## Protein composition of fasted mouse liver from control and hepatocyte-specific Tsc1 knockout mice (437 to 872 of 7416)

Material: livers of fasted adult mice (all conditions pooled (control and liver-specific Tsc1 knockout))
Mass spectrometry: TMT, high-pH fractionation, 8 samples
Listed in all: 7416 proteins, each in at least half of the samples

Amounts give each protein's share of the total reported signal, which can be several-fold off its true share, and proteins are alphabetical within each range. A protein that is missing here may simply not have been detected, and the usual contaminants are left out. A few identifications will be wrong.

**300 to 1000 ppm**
APOBEC1 complementation factor (A1cf); Arylacetamide deacetylase (Aadac); Kynurenine/alpha-aminoadipate aminotransferase, mitochondrial (Aadat); ATP-binding cassette sub-family C member 3 (Abcc3); ATP-binding cassette sub-family C member 6 (Abcc6); ATP-binding cassette sub-family D member 2 (Abcd2); ATP-binding cassette sub-family E member 1 (Abce1); ATP-binding cassette sub-family F member 1 (Abcf1); Putative protein-lysine deacylase ABHD14B (Abhd14b); 3-ketoacyl-CoA thiolase A, peroxisomal (Acaa1a); Complex I assembly factor ACAD9, mitochondrial (Acad9); Acetyl-CoA acetyltransferase, cytosolic (Acat2); Apoptotic chromatin condensation inducer in the nucleus (Acin1); Acetyl-coenzyme A thioesterase (Acot12); Peroxisomal acyl-coenzyme A oxidase 2 (Acox2); Acyl-coenzyme A synthetase ACSM3, mitochondrial (Acsm3); Acyl-CoA synthetase short-chain family member 3, mitochondrial (Acss3); Aminoacylase-1 (Acy1); Hydroxyacid-oxoacid transhydrogenase, mitochondrial (Adhfe1); Afadin (Afdn).
Mitochondrial inner membrane m-AAA protease component AFG3L2 (Afg3l2); Guanidino acid hydrolase, mitochondrial (Agmat); Alanine--glyoxylate aminotransferase (Agxt); Alpha-2-HS-glycoprotein (Ahsg); Aldo-keto reductase family 1, member C19 (Akr1c19); Aldo-keto reductase family 1 member D1 (Akr1d1); Aflatoxin B1 aldehyde reductase member 2 (Akr7a2); Delta-aminolevulinic acid dehydratase (Alad); CD166 antigen (Alcam); Alpha-aminoadipic semialdehyde dehydrogenase (Aldh7a1); Alpha-methylacyl-CoA racemase (Amacr); Probable imidazolonepropionase (Amdhd1); Ankyrin-1 (Ank1); Annexin A2 (Anxa2); Annexin A4 (Anxa4); Annexin A7 (Anxa7); Aldehyde oxidase 1 (Aox1); AP-2 complex subunit alpha-1 (Ap2a1); AP-2 complex subunit mu (Ap2m1); AP-3 complex subunit beta-1 (Ap3b1).
AP-3 complex subunit delta-1 (Ap3d1); Acylamino-acid-releasing enzyme (Apeh); Adipocyte plasma membrane-associated protein (Apmap); Beta-2-glycoprotein 1 (Apoh); ADP-ribosylation factor 1 (Arf1/Arf3); Brefeldin A-inhibited guanine nucleotide-exchange protein 2 (Arfgef2); Rho GDP-dissociation inhibitor 1 (Arhgdia); Arsenite methyltransferase (As3mt); Aspartate dehydrogenase domain-containing protein (Aspdh); Aspartyl/asparaginyl beta-hydroxylase (Asph); ATPase family AAA domain-containing protein 3A (Atad3a); Bifunctional purine biosynthesis protein ATIC (Atic); Sodium/potassium-transporting ATPase subunit beta-1 (Atp1b1); ATP synthase peripheral stalk subunit F6, mitochondrial (Atp5pf); ATP synthase peripheral stalk subunit OSCP, mitochondrial (Atp5po); Zinc-alpha-2-glycoprotein (Azgp1); Bile acid-CoA:amino acid N-acyltransferase (Baat); BAR/IMD domain-containing adapter protein 2 (Baiap2); Flavin reductase (NADPH) (Blvrb); Serine hydrolase BPHL (Bphl).
Complement C5 (C5); Carbonic anhydrase 2 (Ca2); Calumenin (Calu); Adenylyl cyclase-associated protein 1 (Cap1); Calpain-1 catalytic subunit (Capn1); Cysteine--tRNA ligase, cytoplasmic (Cars1); Calpastatin (Cast); Carbonyl reductase [NADPH] 1 (Cbr1); PAT complex subunit CCDC47 (Ccdc47); T-complex protein 1 subunit zeta (Cct6a); Liver carboxylesterase 1 (Ces1); Carboxylesterase 1C (Ces1c); Pyrethroid hydrolase Ces2a (Ces2a); Pyrethroid hydrolase Ces2e (Ces2e); Carboxylesterase 3A (Ces3a); Complement factor H (Cfh); Chromodomain-helicase-DNA-binding protein 4 (Chd4); Cytoskeleton-associated protein 5 (Ckap5); CAP-Gly domain-containing linker protein 1 (Clip1); ATP-dependent clpX-like chaperone, mitochondrial (Clpx).
Carboxymethylenebutenolidase homolog (Cmbl); CCR4-NOT transcription complex subunit 1 (Cnot1); Collagen alpha-1(XIV) chain (Col14a1); Collagen alpha-1(VI) chain (Col6a1); Coronin-1C (Coro1c); Coronin-7 (Coro7); Cytochrome c oxidase subunit 4 isoform 1, mitochondrial (Cox4i1); Oxygen-dependent coproporphyrinogen-III oxidase, mitochondrial (Cpox); Citrate synthase, mitochondrial (Cs); Cold shock domain-containing protein E1 (Csde1); Exportin-2 (Cse1l); Catenin beta-1 (Ctnnb1); Catenin delta-1 (Ctnnd1); Cathepsin B (Ctsb); Cathepsin D (Ctsd); Src substrate cortactin (Cttn); Cullin-1 (Cul1); Cullin-2 (Cul2); Cullin-4A (Cul4a); Cytochrome c, somatic (Cycs).
Cytoplasmic FMR1-interacting protein 1 (Cyfip1); Cytochrome P450 1A2 (Cyp1a2); Sterol 26-hydroxylase, mitochondrial (Cyp27a1); Cytochrome P450 2A5 (Cyp2a5); Cytochrome P450 (Cyp2b10); Cytochrome P450 2B9 (Cyp2b9); Cytochrome P450, family 2, subfamily c, polypeptide 69 (Cyp2c69); Cytochrome P450 2F2 (Cyp2f2); Cytochrome P450 3A13 (Cyp3a13); Cytochrome P450 3A25 (Cyp3a25); Cytochrome P450 4A14 (Cyp4a14); 7-alpha-hydroxycholest-4-en-3-one 12-alpha-hydroxylase (Cyp8b1); Dynactin subunit 1 (Dctn1); N(G),N(G)-dimethylarginine dimethylaminohydrolase 1 (Ddah1); Aromatic-L-amino-acid decarboxylase (Ddc); Dolichyl-diphosphooligosaccharide--protein glycosyltransferase 48 kDa subunit (Ddost); Nucleolar RNA helicase 2 (Ddx21); Probable ATP-dependent RNA helicase DDX46 (Ddx46); Peroxisomal 2,4-dienoyl-CoA reductase [(3E)-enoyl-CoA-producing] (Decr2); D-glutamate cyclase, mitochondrial (Dglucy).
Dihydrofolate reductase (Dhfr); 2-oxoadipate dehydrogenase complex component E1 (Dhtkd1); ATP-dependent RNA helicase DHX15 (Dhx15); ATP-dependent RNA helicase DHX29 (Dhx29); ATP-dependent RNA helicase A (Dhx9); Protein diaphanous homolog 1 (Diaph1); Dihydrolipoyllysine-residue acetyltransferase component of pyruvate dehydrogenase complex, mitochondrial (Dlat); Disks large homolog 1 (Dlg1); DnaJ homolog subfamily A member 1 (Dnaja1); DnaJ homolog subfamily C member 3 (Dnajc3); Dynamin-1-like protein (Dnm1l); Dynamin-2 (Dnm2); Dipeptidyl peptidase 3 (Dpp3); Dihydropyrimidinase-related protein 2 (Dpysl2); Destrin (Dstn); Ethylmalonyl-CoA decarboxylase (Echdc1); Enoyl-CoA hydratase domain-containing protein 3, mitochondrial (Echdc3); Enoyl-CoA delta isomerase 1, mitochondrial (Eci1); Proteasome adapter and scaffold protein ECM29 (Ecpas); Elongation factor 1-beta (Eef1b).
Elongation factor 1-delta (Eef1d); Epidermal growth factor receptor (Egfr); EH domain-containing protein 1 (Ehd1); Eukaryotic translation initiation factor 2 subunit 1 (Eif2s1); Eukaryotic translation initiation factor 2 subunit 3, X-linked (Eif2s3x/Eif2s3y); Eukaryotic translation initiation factor 3 subunit B (Eif3b); Eukaryotic translation initiation factor 3 subunit C (Eif3c); Eukaryotic translation initiation factor 3 subunit D (Eif3d); Eukaryotic translation initiation factor 3 subunit H (Eif3h); Eukaryotic translation initiation factor 4B (Eif4b); Eukaryotic translation initiation factor 4 gamma 2 (Eif4g2); Eukaryotic translation initiation factor 5 (Eif5); Eukaryotic translation initiation factor 5B (Eif5b); ER membrane protein complex subunit 1 (Emc1); Glutamyl aminopeptidase (Enpep); Protein 4.1 (Epb41); Band 4.1-like protein 2 (Epb41l2); Epidermal growth factor receptor substrate 15 (Eps15); ELKS/Rab6-interacting/CAST family member 1 (Erc1); S-formylglutathione hydrolase (Esd).
Prothrombin (F2); Fatty-acid amide hydrolase 1 (Faah); Fatty acid-binding protein 5 (Fabp5); Constitutive coactivator of PPAR-gamma-like protein 1 (FAM120A); rRNA 2'-O-methyltransferase fibrillarin (Fbl); Ferrochelatase, mitochondrial (Fech); Fibrinogen gamma chain (Fgg); FGGY carbohydrate kinase domain-containing protein (Fggy); Peptidyl-prolyl cis-trans isomerase FKBP4 (Fkbp4); Peptidyl-prolyl cis-trans isomerase FKBP5 (Fkbp5); Protein flightless-1 homolog (Flii); Flavin-containing monooxygenase 1 (Fmo1); Ferritin heavy chain (Fth1); Galactose mutarotase (Galm); Trifunctional purine biosynthetic protein adenosine-3 (Gart); 2-amino-3-ketobutyrate coenzyme A ligase, mitochondrial (Gcat); Glutamate--cysteine ligase catalytic subunit (Gclc); Elongation factor G, mitochondrial (Gfm1); Lactoylglutathione lyase (Glo1); Glyoxalase domain-containing protein 4 (Glod4).
Glycerate kinase (Glyctk); glutathione transferase (Gm20441); Bifunctional UDP-N-acetylglucosamine 2-epimerase/N-acetylmannosamine kinase (Gne); Gephyrin (Gphn); Alanine aminotransferase 1 (Gpt); Glutathione peroxidase 1 (Gpx1); Eukaryotic peptide chain release factor GTP-binding subunit ERF3A (Gspt1); Glutathione synthetase (Gss); Glutathione S-transferase Mu 2 (Gstm2); Glutathione S-transferase omega-1 (Gsto1); Glutathione S-transferase theta-3 (Gstt3); Interferon-induced very large GTPase 1 (Gvin1); Glycogen [starch] synthase, liver (Gys2); Histone H2B type 1-F/J/L (H2bc7/Hist1h2bp/H2bc12); GDH/6PGL endoplasmic bifunctional protein (H6pd); Histidine ammonia-lyase (Hal); Histidine--tRNA ligase, cytoplasmic (Hars1); Hepatoma-derived growth factor (Hdgf); Heme-binding protein 1 (Hebp1); E3 ubiquitin-protein ligase HECTD1 (Hectd1).
3'-5' exoribonuclease HELZ2 (Helz2); Homogentisate 1,2-dioxygenase (Hgd); 3-hydroxyisobutyrate dehydrogenase, mitochondrial (Hibadh); High mobility group protein B1 (Hmgb1); Heterogeneous nuclear ribonucleoprotein A/B (Hnrnpab); Heterogeneous nuclear ribonucleoprotein D0 (Hnrnpd); Heterogeneous nuclear ribonucleoprotein F (Hnrnpf); Heterogeneous nuclear ribonucleoprotein K (Hnrnpk); Heterogeneous nuclear ribonucleoprotein L (Hnrnpl); Heterogeneous nuclear ribonucleoprotein U-like protein 2 (Hnrnpul2); 4-hydroxy-2-oxoglutarate aldolase, mitochondrial (Hoga1); Estradiol 17-beta-dehydrogenase 11 (Hsd17b11); Very-long-chain 3-oxoacyl-CoA reductase (Hsd17b12); Estradiol 17-beta-dehydrogenase 2 (Hsd17b2); Heat shock protein HSP 90-alpha (Hsp90aa1); Heat shock 70 kDa protein 4L (Hspa4l); Heat shock protein 105 kDa (Hsph1); Hydroxylysine kinase (Hykk); Isoamyl acetate-hydrolyzing esterase 1 homolog (Iah1); Isocitrate dehydrogenase [NAD] subunit alpha, mitochondrial (Idh3a).
Isocitrate dehydrogenase (Idh3b); Immunoglobulin heavy constant gamma 2B (Ighg2b); Immunoglobulin heavy constant mu (Ighm); Immunoglobulin kappa constant (Igkc); Interferon-inducible GTPase 1 (Iigp1); Indolethylamine N-methyltransferase (Inmt); Isochorismatase domain-containing protein 2A (Isoc2a); Integrin alpha-1 (Itga1); Integrin beta-1 (Itgb1); Inter-alpha-trypsin inhibitor heavy chain H1 (Itih1); Inter-alpha-trypsin inhibitor heavy chain H2 (Itih2); Inter alpha-trypsin inhibitor, heavy chain 4 (Itih4); Inositol 1,4,5-trisphosphate-gated calcium channel ITPR2 (Itpr2); Isovaleryl-CoA dehydrogenase, mitochondrial (Ivd); Junction plakoglobin (Jup); Lysine--tRNA ligase (Kars1); Far upstream element-binding protein 2 (Khsrp); Kinesin-1 heavy chain (Kif5b); Kynurenine--oxoglutarate transaminase 1 (Kyat1); Kynureninase (Kynu).
Serine beta-lactamase-like protein LACTB, mitochondrial (Lactb); Plastin-2 (Lcp1); Galectin-9 (Lgals9); Lamin-B2 (Lmnb2); Lipoma-preferred partner homolog (Lpp); Lipopolysaccharide-responsive and beige-like anchor protein (Lrba); Core histone macro-H2A.1 (Macroh2a1); Methionine--tRNA ligase, cytoplasmic (Mars1); Matrin-3 (Matr3); Enoyl-[acyl-carrier-protein] reductase, mitochondrial (Mecr); Melanoma inhibitory activity protein 2 (Mia2); Malonyl-CoA decarboxylase, mitochondrial (Mlycd); Mannosyl-oligosaccharide glucosidase (Mogs); Mitochondrial pyruvate carrier 2 (Mpc2); Mitochondrial peptide methionine sulfoxide reductase (Msra); Mitochondrial amidoxime-reducing component 1 (Mtarc1); Mitochondrial carrier homolog 2 (Mtch2); Protein LYRIC (Mtdh); Serine/threonine-protein kinase mTOR (Mtor); Microtubule-associated tumor suppressor 1 homolog (Mtus1).
Myb-binding protein 1A (Mybbp1a); Myosin-14 (Myh14); Myosin, light chain 12A, regulatory, non-sarcomeric (Myl12a); Myosin light chain kinase, smooth muscle (Mylk); Unconventional myosin-Ic (Myo1c); Unconventional myosin-VI (Myo6); NAD kinase 2, mitochondrial (Nadk2); Nicotinate phosphoribosyltransferase (Naprt); NADH dehydrogenase [ubiquinone] 1 alpha subcomplex subunit 10, mitochondrial (Ndufa10); NADH dehydrogenase [ubiquinone] 1 alpha subcomplex subunit 13 (Ndufa13); NADH dehydrogenase [ubiquinone] 1 alpha subcomplex subunit 9, mitochondrial (Ndufa9); NADH dehydrogenase [ubiquinone] iron-sulfur protein 2, mitochondrial (Ndufs2); NADH dehydrogenase [ubiquinone] iron-sulfur protein 3, mitochondrial (Ndufs3); NADH dehydrogenase [ubiquinone] iron-sulfur protein 8, mitochondrial (Ndufs8); Omega-amidase NIT2 (Nit2); Non-POU domain-containing octamer-binding protein (Nono); Nucleolar protein 56 (Nop56); Puromycin-sensitive aminopeptidase (Npepps); Nucleophosmin (Npm1); Ribosyldihydronicotinamide dehydrogenase [quinone] (Nqo2).
Nucleobindin-1 (Nucb1); Ornithine aminotransferase, mitochondrial (Oat); Proliferation-associated protein 2G4 (Pa2g4); Platelet-activating factor acetylhydrolase 2, cytoplasmic (Pafah2); Parkinson disease protein 7 homolog (Park7); Poly [ADP-ribose] polymerase 1 (Parp1); Protein mono-ADP-ribosyltransferase PARP9 (Parp9); Prenylcysteine oxidase 1 (Pcyox1); Ethanolamine-phosphate cytidylyltransferase (Pcyt2); Pyruvate dehydrogenase E1 component subunit alpha, somatic form, mitochondrial (Pdha1); Protein disulfide-isomerase A5 (Pdia5); PDZ and LIM domain protein 5 (Pdlim5); Na(+)/H(+) exchange regulatory cofactor NHE-RF3 (Pdzk1); Peroxisomal trans-2-enoyl-CoA reductase (Pecr); Profilin-1 (Pfn1); 6-phosphogluconate dehydrogenase, decarboxylating (Pgd); Prohibitin 1 (Phb1); Phosphatidylinositol 4-kinase alpha (Pi4ka); Pyruvate kinase PKM (Pkm); Phospholipase A-2-activating protein (Plaa).
Perilipin-3 (Plin3); Plexin-B2 (Plxnb2); Purine nucleoside phosphorylase (Pnp); Serum paraoxonase/lactonase 3 (Pon3); Inorganic pyrophosphatase (Ppa1); Peptidyl-prolyl cis-trans isomerase A (Ppia); Peptidyl-prolyl cis-trans isomerase B (Ppib); Peptidyl-prolyl cis-trans isomerase D (Ppid); Periplakin (Ppl); Serine/threonine-protein phosphatase 2A 65 kDa regulatory subunit A alpha isoform (Ppp2r1a); Peroxiredoxin-2 (Prdx2); Peroxiredoxin-5, mitochondrial (Prdx5); Glucosidase 2 subunit beta (Prkcsh); Proteasome subunit alpha type-1 (Psma1); Proteasome subunit alpha type-6 (Psma6); Proteasome subunit beta type-4 (Psmb4); Proteasome subunit beta type-5 (Psmb5); 26S proteasome regulatory subunit 4 (Psmc1); 26S proteasome regulatory subunit 7 (Psmc2); 26S proteasome regulatory subunit 6B (Psmc4).
26S proteasome regulatory subunit 8 (Psmc5); 26S proteasome non-ATPase regulatory subunit 11 (Psmd11); 26S proteasome non-ATPase regulatory subunit 12 (Psmd12); 26S proteasome non-ATPase regulatory subunit 3 (Psmd3); 26S proteasome non-ATPase regulatory subunit 6 (Psmd6); Proteasome activator complex subunit 2 (Psme2); Polypyrimidine tract-binding protein 1 (Ptbp1); Glycogen phosphorylase, brain form (Pygb); Glutamine--tRNA ligase (Qars1); Dihydropteridine reductase (Qdpr); Nicotinate-nucleotide pyrophosphorylase [carboxylating] (Qprt); Ras-related protein Rab-18 (Rab18); small monomeric GTPase (Rab1a); Ankycorbin (Rai14); RDH16 family member 1 (Rdh16f1); Transforming protein RhoA (Rhoa); Regulator of microtubule dynamics protein 2 (Rmdn2); Regulator of microtubule dynamics protein 3 (Rmdn3); Ribonuclease inhibitor (Rnh1); Aminopeptidase B (Rnpep).
Large ribosomal subunit protein uL1 (Rpl10a); Large ribosomal subunit protein uL5 (Rpl11); Large ribosomal subunit protein eL13 (Rpl13); Large ribosomal subunit protein eL24 (Rpl24); Large ribosomal subunit protein uL18 (Rpl5); Large ribosomal subunit protein eL6 (Rpl6); Large ribosomal subunit protein uL2 (Rpl8); Large ribosomal subunit protein uL10 (Rplp0); Dolichyl-diphosphooligosaccharide--protein glycosyltransferase subunit 2 (Rpn2); Small ribosomal subunit protein eS10 (Rps10); Small ribosomal subunit protein uS17 (Rps11); Small ribosomal subunit protein uS11 (Rps14); Ubiquitin-ribosomal protein eS31 fusion protein (Rps27a); Small ribosomal subunit protein eS6 (Rps6); Small ribosomal subunit protein uS4 (Rps9); Small ribosomal subunit protein uS2 (Rpsa); RNA-splicing ligase RtcB homolog (Rtcb); Phosphatidylinositol-3-phosphatase SAC1 (Sacm1l); Scaffold attachment factor B1 (Safb); Deoxynucleoside triphosphate triphosphohydrolase SAMHD1 (Samhd1).
Sorting and assembly machinery component 50 homolog (Samm50); Serine--tRNA ligase, cytoplasmic (Sars1); Succinate dehydrogenase [ubiquinone] iron-sulfur subunit, mitochondrial (Sdhb); SEC14-like protein 4 (Sec14l4); Protein transport protein Sec24A (Sec24a); SEC24 homolog C, COPII coat complex component (Sec24c); Translocation protein SEC63 homolog (Sec63); Septin-9 (Septin9); SERPINE1 mRNA-binding protein 1 (Serbp1); Serpin B6 (Serpinb6); Antithrombin-III (Serpinc1); Splicing factor 3A subunit 1 (Sf3a1); Splicing factor 3B subunit 2 (Sf3b2); Splicing factor 3B subunit 3 (Sf3b3); Splicing factor, proline- and glutamine-rich (Sfpq); Sphingosine-1-phosphate lyase 1 (Sgpl1); Mitochondrial dicarboxylate carrier (Slc25a10); Mitochondrial 2-oxoglutarate/malate carrier protein (Slc25a11); Electrogenic aspartate/glutamate antiporter SLC25A12, mitochondrial (Slc25a12); Mitochondrial ornithine transporter 1 (Slc25a15).
Solute carrier family 25 member 3 (Slc25a3); Band 3 anion transport protein (Slc4a1); SWI/SNF-related matrix-associated actin-dependent regulator of chromatin subfamily A member 5 (Smarca5); Structural maintenance of chromosomes protein 1A (Smc1a); Structural maintenance of chromosomes protein 3 (Smc3); Sorting nexin-2 (Snx2); Sorting nexin-5 (Snx5); Sorbin and SH3 domain containing 2 (Sorbs2); C-Jun-amino-terminal kinase-interacting protein 4 (Spag9); Signal recognition particle subunit SRP54 (Srp54); Signal recognition particle subunit SRP68 (Srp68); Signal recognition particle subunit SRP72 (Srp72); Signal recognition particle receptor subunit alpha (Srpra); Lupus La protein homolog (Ssb); Stabilin-2 (Stab2); Signal transducer and activator of transcription 1 (Stat1); Sulfotransferase (Sult1a1); Sulfite oxidase, mitochondrial (Suox); Transaldolase (Taldo1); T-complex protein 1 subunit alpha (Tcp1).
Transcription factor A, mitochondrial (Tfam); Thyroid hormone receptor-associated protein 3 (Thrap3); Tight junction protein 1 (Tjp1); Tight junction protein 2 (Tjp2); Thiol S-methyltransferase TMT1B (Tmt1b); 182 kDa tankyrase-1-binding protein (Tnks1bp1); Tensin-1 (Tns1); DNA topoisomerase 2-beta (Top2b); Triosephosphate isomerase (Tpi1); Tripeptidyl-peptidase 2 (Tpp2); Transcription intermediary factor 1-beta (Trim28); Thyroid hormone receptor interactor 11 (Trip11); Tetratricopeptide repeat protein 38 (Ttc38); Thioredoxin domain-containing protein 5 (Txndc5); Thioredoxin reductase 1, cytoplasmic (Txnrd1); UDP-glucose 6-dehydrogenase (Ugdh); UDP-glucuronosyltransferase 2A3 (Ugt2a3); UDP-glucuronosyltransferase (Ugt2b1); UDP-glucuronosyltransferase (Ugt2b36); UDP-glucuronosyltransferase 3A2 (Ugt3a2).
Cytochrome b-c1 complex subunit 7 (Uqcrb); Cytochrome b-c1 complex subunit 1, mitochondrial (Uqcrc1); Cytochrome b-c1 complex subunit 2, mitochondrial (Uqcrc2); Ubiquitin carboxyl-terminal hydrolase 14 (Usp14); Ubiquitin carboxyl-terminal hydrolase 24 (Usp24); Ubiquitin carboxyl-terminal hydrolase 4 (Usp4); Ubiquitin carboxyl-terminal hydrolase 47 (Usp47); Ubiquitin carboxyl-terminal hydrolase 5 (Usp5); Vesicle-associated membrane protein-associated protein A (Vapa); Vesicle-associated membrane protein-associated protein B (Vapb); Vacuolar protein sorting-associated protein 35 (Vps35); von Willebrand factor A domain-containing protein 5A (Vwa5a); WD repeat-containing protein 1 (Wdr1); Exportin-1 (Xpo1); Exportin-7 (Xpo7); Xylulose kinase (Xylb).